Polar metabolite changes after SLC31A1 knockout in human SEM leukemia cells

SLC31A1 (CTR1) is the main cell-surface copper importer. Copper is an essential cofactor of cytochrome c oxidase, so losing it weakens respiration. Respiration supports aspartate synthesis and the dihydroorotate dehydrogenase step of pyrimidine synthesis. SEM B-cell precursor leukemia cells with an SLC31A1-targeting guide, sorted for loss of the transporter, were compared with cells carrying an intergenic control guide.

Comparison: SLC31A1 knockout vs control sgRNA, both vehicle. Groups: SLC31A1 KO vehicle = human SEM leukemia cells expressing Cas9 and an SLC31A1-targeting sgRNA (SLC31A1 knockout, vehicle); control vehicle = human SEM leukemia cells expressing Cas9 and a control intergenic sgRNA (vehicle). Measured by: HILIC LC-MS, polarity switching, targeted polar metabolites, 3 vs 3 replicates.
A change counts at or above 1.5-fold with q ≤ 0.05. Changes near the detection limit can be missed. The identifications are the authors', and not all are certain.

Of 75 compounds compared, 9 were higher and 5 lower in “SLC31A1 KO vehicle” than in “control vehicle”.

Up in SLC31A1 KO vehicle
- IMP — 5.1×, 3/3 agree
- Carbamoyl aspartic acid — 2.6×, 3/3 agree
- Glycerol 3-phosphate — 2.5×, 3/3 agree
- Dihydroorotic acid — 2.4×, 3/3 agree
- DHAP — 2.3×, 3/3 agree
- beta-Alanine — 1.8×, 3/3 agree
- Succinic acid — 1.6×, 3/3 agree
- Sarcosine — 1.5×, 3/3 agree
- NADH — 1.5×, 3/3 agree

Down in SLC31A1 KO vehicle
- Aspartic acid — 2.4×, 3/3 agree
- Phosphoenolpyruvic acid — 1.9×, 3/3 agree
- Glycerophosphocholine — 1.9×, 3/3 agree
- Glutamine — 1.5×, 3/3 agree
- UDP-GlcNAc — 1.5×, 3/3 agree

Aspartic acid falls 2.4-fold, while the pyrimidine intermediates carbamoyl aspartic acid and dihydroorotic acid rise about 2.5-fold and IMP rises 5-fold. This pattern fits impaired respiration slowing dihydroorotate oxidation. Higher glycerol 3-phosphate, DHAP and NADH point to a more reduced NADH pool; the knockout cells come from a single guide.